Title: LDLRAP1 (Low density lipoprotein receptor adapter protein 1), Homo sapiens

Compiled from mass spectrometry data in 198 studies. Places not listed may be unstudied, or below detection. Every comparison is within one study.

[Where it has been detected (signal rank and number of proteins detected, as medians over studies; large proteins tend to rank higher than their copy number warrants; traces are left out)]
NCI-H929 cells	#1900 of 8500 (1 study)
blood platelets	#1200 of 3200 (3 studies, 990 to 1900)
oocytes	#1000 of 1900 (1 study)
iPSC-derived macrophages	#2600 of 9100 (1 study)
pancreatic stroma	#2000 of 5300 (1 study)
osteoblasts	#2500 of 7100 (1 study)
platelets	#1700 of 3500 (4 studies, 1400 to 1800)
2-cell embryo	#2300 of 6100 (1 study)
MM.1S cells	#2400 of 6100 (6 studies, 2000 to 3500)
CD4+CCR6+ T cells	#2300 of 5000 (1 study)
cardiac fibroblasts	#2000 of 3900 (1 study)
THP-1 macrophages	#2800 of 7100 (1 study)
THP-1 macrophages (Homo sapiens with Vaccinia virus)	#2800 of 7200 (1 study)
SEM cells	#3000 of 8100 (1 study)
MFM223 and MDA-MB-231 cells	#2800 of 6900 (1 study)
germinal vesicle oocytes	#2600 of 6000 (1 study)
CD3+ T cells	#1900 of 3100 (1 study)
peripheral blood mononuclear cells	#2800 of 6500 (2 studies, 2100 to 3500)
bone marrow mesenchymal stem cells	#3000 of 7100 (1 study)
mesangial cells	#3000 of 6800 (1 study)
1321N1 cells	#4100 of 11000 (1 study)
dermal fibroblasts	#3100 of 5800 (4 studies, 2600 to 3700)
DLD-1 cells	#3800 of 8900 (3 studies, 3000 to 4600)
cultured cancer cells	#3700 of 8300 (1 study)
giant cell tumor of bone cells	#3400 of 7000 (1 study)
HUVEC	#3800 of 8500 (3 studies, 3100 to 5300)
liver spheroids	#3200 of 5900 (1 study)
AML cells	#3100 of 5700 (1 study)
LS180 cells	#4300 of 11000 (1 study)
dermal microvascular endothelial cells	#3300 of 6500 (1 study)
trophectoderm-like cells	#3900 of 8600 (1 study)
Hs 578T cells	#3100 of 5600 (2 studies, 2400 to 3900)
organotypic epidermis	#3400 of 6700 (1 study)
pancreatic islets	#3500 of 6900 (1 study)
osteosarcoma cells	#3500 of 7100 (1 study)
luminal progenitor cells	#3200 of 5800 (1 study)
OPM-2 cells	#3800 of 8100 (1 study)
SaOS-2 cells	#3600 of 7000 (1 study)
HMC3 cells	#3900 of 8200 (1 study)
head and neck squamous cell carcinoma tumor	#4200 of 9200 (1 study)
K562 cells	#3900 of 7600 (8 studies, middle half 3700 to 4400)
iPSC-derived endothelial cells	#3700 of 6700 (1 study)
naive T cells	#3300 of 5400 (1 study)
foreskin fibroblasts	#4300 of 9000 (1 study)
N/TERT-1 keratinocytes	#3800 of 6900 (1 study)
AMO-1 cells	#3300 of 5300 (1 study)
LM2 cells	#3900 of 7400 (1 study)
MRC-5 cells	#3500 of 5900 (1 study)
SW1463 cells	#4300 of 8600 (1 study)
WM239A cells	#3900 of 7200 (1 study)
NALM-6 cells	#4200 of 8100 (1 study)
JJN-3 cells	#4300 of 8400 (1 study)
LP-1 cells	#4200 of 8100 (1 study)
HEK293T cells	#4300 of 8500 (7 studies, 3900 to 6200)
astrocytes	#3500 of 5600 (1 study)
SK-MEL-28 cells	#5000 of 11000 (1 study)
MCF10A cells	#4100 of 7400 (3 studies, 3500 to 4500)
keratinocytes	#3400 of 4900 (1 study)
BT-20 cells	#4400 of 8100 (1 study)
HFFF-TERT fibroblasts (Homo sapiens with Human betaherpesvirus 5)	#4100 of 7000 (2 studies, 3800 to 4300)
A549-ACE2 cells (Homo sapiens with Severe acute respiratory syndrome coronavirus 2)	#3900 of 6300 (1 study)
proximal tubular epithelial cells	#3900 of 6400 (1 study)
A549-ACE2 cells	#3900 of 6300 (1 study)
ARPE-19 cells	#4500 of 8300 (1 study)
embryonic stem cells	#4200 of 7200 (3 studies, 3000 to 5000)
U-87 MG cells	#4400 of 7900 (2 studies, 3900 to 4900)
HaCaT cells (Homo sapiens with Human alphaherpesvirus 1)	#3800 of 5800 (1 study)
H460 cells	#4000 of 6500 (1 study)
MRC-5 cells (Homo sapiens with Simian adenovirus Y25 with Severe acute respiratory syndrome coronavirus 2)	#3900 of 5900 (1 study)
HPAC cells	#4000 of 6100 (1 study)
Huh7 cells	#4700 of 8600 (2 studies, 4300 to 5100)
MDA-MB-231 cells	#4700 of 8500 (6 studies, 2700 to 6000)
Flp-In T-REx 293 cells	#4600 of 8300 (1 study)
glioma stem cells	#4700 of 8500 (2 studies, 3700 to 5700)
IMR-90 cells	#4400 of 7500 (1 study)
MDA-MB-468 cells	#4200 of 6700 (3 studies, 3800 to 5600)
A549 cells	#4800 of 8700 (4 studies, 3700 to 5600)
cervical squamous cell carcinoma cells	#4100 of 6300 (1 study)
BT-549 cells	#4300 of 7000 (1 study)
SK-BR-3 cells	#3900 of 5600 (1 study)
SU.86.86 cells	#4600 of 7900 (1 study)
skin fibroblasts	#4500 of 7300 (2 studies, 3800 to 5100)
placenta barrier model	#4400 of 7000 (1 study)
synovial fibroblasts	#4100 of 6000 (1 study)
MV4-11 cells	#4700 of 8100 (2 studies, 4400 to 5000)
KYSE-270 cells	#4800 of 8300 (1 study)
RPMI-8226 cells	#4200 of 6200 (2 studies, 3300 to 5000)
HaCaT cells	#4800 of 8400 (3 studies, 3800 to 5800)
embryoid bodies	#5200 of 9500 (1 study)
A375 cells	#4600 of 7400 (4 studies, 1500 to 6200)
PANC-1 cells	#4200 of 6200 (2 studies, 4000 to 4300)
U2OS cells	#4600 of 7600 (7 studies, 2400 to 6000)
NCI-H1568 cells	#4500 of 7200 (1 study)
HFFF2 cells (Homo sapiens with Human betaherpesvirus 5)	#4400 of 6800 (1 study)
GAMG cells	#4600 of 7400 (1 study)
synovial membrane	#4500 of 7000 (1 study)
HEK293 cells	#5000 of 8500 (6 studies, 3600 to 6400)
COR-L24 cells	#5000 of 8500 (1 study)
A431 cells	#4800 of 7900 (1 study)
pancreatic tumor	#4900 of 8200 (2 studies, 3700 to 6100)
HFFF2 cells	#4400 of 6700 (1 study)
retinal pigment epithelium	#4600 of 7100 (1 study)
RKO cells	#4500 of 7000 (1 study)
colon cancer cells	#4200 of 6100 (1 study)
SK-MEL-2 cells	#4900 of 8000 (1 study)
cardiac endothelial cells	#5000 of 8400 (1 study)
MCF7 and T47D cells	#4700 of 7400 (1 study)
jejunal enteroids	#4500 of 6700 (1 study)
HT-29 cells	#5300 of 9400 (2 studies, 5000 to 5600)
MCF7 cells	#4500 of 6900 (5 studies, 1900 to 5500)
HCT116 cells	#4700 of 7200 (9 studies, middle half 3500 to 6000)
MEL202 R625G-DEG cells	#4900 of 7900 (1 study)
SKOV3-IP1 cells	#4400 of 6300 (1 study)
urothelial cells (Homo sapiens with BK polyomavirus)	#4800 of 7500 (1 study)
LS1034 cells	#4900 of 7900 (1 study)
cholangiocytes	#4800 of 7500 (1 study)
MelJuSo cells	#4600 of 6700 (1 study)
kidney endothelial cells	#5200 of 8500 (1 study)
urothelial cells	#4900 of 7500 (1 study)
A549 cells (Homo sapiens with Influenza A virus)	#5300 of 8800 (2 studies, 4600 to 6000)
cultured breast cell line	#4700 of 6900 (1 study)
liver	#4800 of 7000 (2 studies, 4200 to 5400)
articular chondrocytes	#4900 of 7200 (1 study)
valve interstitial cells	#5100 of 7600 (1 study)
PSN1 cells	#5500 of 8900 (1 study)
NCI-H1975 cells	#5200 of 7900 (1 study)
induced pluripotent stem cells	#5300 of 8000 (3 studies, 4500 to 5600)
blood outgrowth endothelial cells	#5500 of 8300 (1 study)
BLM cells	#5300 of 7700 (1 study)
kidney tubular epithelial cells	#5800 of 9200 (1 study)
SH-SY5Y cells	#5500 of 8400 (1 study)
MIA PaCa-2 cells	#5700 of 8600 (1 study)
brain endothelial cells	#5700 of 8500 (1 study)
liver endothelial cells	#5700 of 8400 (1 study)
lung endothelial cells	#5700 of 8500 (1 study)
LPS141 cells	#5600 of 8200 (1 study)
HEK293 Flp-In cells	#5700 of 8400 (1 study)
lentoid bodies	#5800 of 8700 (1 study)
HT-1080 cells	#5900 of 8900 (1 study)
aortic endothelial cells	#5900 of 8600 (1 study)
colorectal tumor	#6700 of 10000 (1 study)

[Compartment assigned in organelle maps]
cytosol, including cytoskeleton	HCC827 cells
plasma membrane (UniProt gives cytoplasm)	HEK293 cells, A549 cells
cytosol	SGBS preadipocytes

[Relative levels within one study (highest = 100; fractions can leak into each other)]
HCC70 cells 100, HCC1954 cells 71, SK-BR-3 cells 70, BT-549 cells 59, down to HCC1187 cells 43
SUM185PE cells 100, MDA-MB-468 cells 45, HCC2157 cells 37, MDA-MB-453 cells 35, down to HCC1599 cells 25
KOPN-8 cells 100, SUP-B15 cells 63, MHH-CALL-2 cells 60, LC4-1 cells 56, down to HPB-ALL cells 10
CAL-33 cells 100, HEK293T cells 40, SK-N-AS cells 12, Jurkat cells 12

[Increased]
adrenal gland tissue from children; adrenocortical tumour vs normal adrenal tissue: 1.6-fold (n=32)
human ASC/TERT1 adipose-derived mesenchymal stem cells carrying a control shRNA vector; osteogenic induction for 14 days vs growth medium (day 0), control shRNA cells: 1.5-fold (n=3)
primary B cells isolated from human peripheral blood and cultured; EBV infection (4 days) vs uninfected: 1.4-fold (n=3)
primary B cells isolated from human peripheral blood and cultured; EBV infection (7 days) vs uninfected: 1.6-fold (n=3)
primary B cells isolated from human peripheral blood and cultured; EBV infection (14 days) vs uninfected: 1.8-fold (n=3)
differentiated epithelial cells of human colon organoids grown in vitro vs stem cells of human colon organoids grown in vitro; differentiated cells vs stem cells: 1.8-fold (n=3)
human HMC3 microglial cells; narciclasine (24 h) vs DMSO: 1.7-fold (n=3)
H9 human embryonic stem cells differentiating into induced neurons by NGN2 induction; day 1 vs day 0 of neuronal differentiation: 1.3-fold (n=2)
H9 human embryonic stem cells differentiating into induced neurons by NGN2 induction; day 2 vs day 0 of neuronal differentiation: 1.5-fold (n=2)
human induced pluripotent stem cells differentiated into keratinocytes in culture; passage 0 vs day 17 of differentiation: 1.6-fold (n=5)
human MDA-MB-231 breast cancer cells; palbociclib (7 days) vs DMSO, in serum-containing medium: 1.7-fold (n=2)
human MDA-MB-231 breast cancer cells; palbociclib (7 days) vs DMSO, serum-free medium for the last 24 h: 1.5-fold (n=3)
human OCI-Ly18 diffuse large B cell lymphoma cells; EZH2 inhibitor vs DMSO: 1.6-fold (n=4)
human PaTu-8902 pancreatic cancer cells; 5 uM brequinar (7 days) vs DMSO: 1.4-fold (n=3)
human WI-38 fibroblast cells; aging vs control: 1.8-fold

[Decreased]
human 22Rv1 prostate cancer cells vs human RWPE-1 benign prostate epithelial cells; 22Rv1 prostate cancer cells vs benign RWPE-1 cells, both in MEM: 1.6-fold (n=3)
primary human brain astrocytes cultured from healthy cortical tissue; SARS-CoV-2 infection vs mock: 1.7-fold (n=3)
primary human brain astrocytes cultured from healthy cortical tissue; HIV-1 and SARS-CoV-2 co-infection vs mock: 1.7-fold (n=3)
chromatin fraction of human BLaER1 cells; 24 h after induction vs uninduced, both DMSO vehicle: 2.4-fold (n=3)
human HEK293T cells; chronic heat stress 39 °C for 1 day vs 37 °C, wild type: 2.1-fold (n=3)
H9 human embryonic stem cells differentiating into induced neurons by NGN2 induction; day 8 vs day 0 of neuronal differentiation: 1.8-fold (n=2)
H9 human embryonic stem cells differentiating into induced neurons by NGN2 induction; day 10 vs day 0 of neuronal differentiation: 1.7-fold (n=2)
H9 human embryonic stem cells differentiating into induced neurons by NGN2 induction; day 12 vs day 0 of neuronal differentiation: 1.9-fold (n=2)
human induced pluripotent stem cells 201B7 vs human dermal fibroblasts HDF1388 in culture; iPSC 201B7 vs parental dermal fibroblasts: 2.9-fold (n=3)
laser-microdissected inner epidermis (excluding stratum corneum) of human skin biopsies; lesional vs non-lesional skin of psoriasis patients: 1.7-fold (n=8)
human KOLF2.1J iPSCs differentiated into neurons in culture; day 7 of neuronal differentiation vs undifferentiated iPSCs: 2.5-fold (n=5)
human Ff-I01 iPSCs differentiated into hepatocyte-like cells in 2D culture; day 9 of differentiation vs day 0 iPSCs: 1.7-fold (n=3)
human Ff-I01 iPSCs differentiated into hepatocyte-like cells in 2D culture; day 11 of differentiation vs day 0 iPSCs: 2.1-fold (n=3)
human Ff-I01 iPSCs differentiated into hepatocyte-like cells in 2D culture; day 13 of differentiation vs day 0 iPSCs: 2.1-fold (n=3)
human K029A melanoma cells; chronic BRAF-inhibitor resistant vs parental, both DMSO-treated: 1.4-fold (n=3)
human K562 leukemia cells; CDS2 knockout vs control sgRNA: 1.7-fold (n=4)
human LNCaP prostate cancer cells vs human RWPE-1 benign prostate epithelial cells; LNCaP prostate cancer cells vs benign RWPE-1 cells, both in MEM: 1.8-fold (n=3)
human MOLM-14 acute myeloid leukemia cells; crenolanib plus HPI-1 combination vs DMSO control: 1.4-fold (n=3)
human PANC-1 pancreatic carcinoma cells; vvDD-IL15 vaccinia virus infection vs mock: 1.3-fold (n=4)
human RPE1 cells arrested in G1 with palbociclib; palbociclib 6 days vs 2 days: 1.6-fold (n=3)
human SW620 colorectal adenocarcinoma cells; Pladienolide B (1.5 nM, 48 h) vs untreated: 1.4-fold (n=3)
human WaGa Merkel cell carcinoma cells; TA shRNA knockdown vs no knockdown, both with doxycycline for 9 days: 1.9-fold (n=3)

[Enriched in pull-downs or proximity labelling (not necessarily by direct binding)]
pull-downs with NeutrAvidin beads from lysates of human bone marrow stromal cells; ppsHA pull-down vs biotin alone: quantified only in ppsHA (n=5)
Af1521 macrodomain pull-downs from human HEK293T cells expressing YFP-PARP14 vs empty control-bead pull-downs from human HEK293T cells expressing YFP-PARP14; Af1521 beads vs empty beads, with wild-type PARP14 expressed: quantified only in WT Af1521 (n=5, technical repeats)
anti-Cav-1 pull-downs from human XG-21 myeloma cells vs anti-IgG isotype control pull-downs from human XG-21 myeloma cells; Cav-1 pull-down vs IgG isotype control pull-down: quantified only in Cav-1 IP (n=5)

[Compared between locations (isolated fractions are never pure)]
Homo sapiens A549 cells; late vs early endosomes, infected without amphotericin B: 1.9-fold lower (n=3)
FACS-sorted T cell populations from peripheral blood of healthy adult volunteers; MAIT cells vs non-MAIT CD3+ T cells: 2.4-fold lower (n=3)
FACS-sorted T cell populations from peripheral blood of healthy adult volunteers; MAIT cells vs non-MAIT CD8+ T cells: 2.2-fold lower (n=3)
Homo sapiens CD4+ T cells; nucleus vs cytosol, resting cells: 3.6-fold lower (n=3)
Homo sapiens CD4+ T cells; membrane/organelle fraction vs cytosol, resting cells: 1.8-fold lower (n=3)
Homo sapiens; foreskin fibroblasts vs H9 embryonic stem cells: 1.5-fold higher (n=3)
Homo sapiens; HUVECs vs iPSCs: 2.3-fold higher (n=3)
Homo sapiens; islets vs exocrine tissue, non-pregnant: 2.2-fold higher (n=6)

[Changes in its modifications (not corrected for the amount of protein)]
S14 phosphorylation (Q5SW96): human cardiac myocytes (HCM) in culture; 10% serum (10 min) vs untreated: 2.4-fold lower (n=4)
S14 phosphorylation (Q5SW96): human HCT116 cells; Salmonella infection (30 min) vs uninfected: 2.9-fold lower (n=3)
S14 phosphorylation (Q5SW96): human HCT116 cells; Salmonella infection for 2 h vs 30 min: 2.3-fold higher (n=3)
S14 phosphorylation (Q5SW96): human hepatocellular carcinoma cells, phosphopeptide-enriched; glucagon vs vehicle: 2.9-fold lower (n=4)
S14 phosphorylation (Q5SW96): human pluripotent stem cells differentiating into cerebral organoids; 8 days vs 0 min of differentiation: 1.6-fold lower (n=4)
S14 phosphorylation (Q5SW96): human SW-480 colorectal adenocarcinoma cells; LB-100 (4 µM, 12 h) vs untreated: 1.7-fold higher (n=4)
S14 phosphorylation (Q5SW96): human T24 bladder cancer cells; hypoxia and glucose deprivation vs normoxia and glucose-replete: 2.1-fold lower (n=3)
S205 phosphorylation (Q5SW96): human PANC-1 pancreatic carcinoma cells; vvDD-IL2 vaccinia virus infection vs mock: 1.7-fold lower (n=4)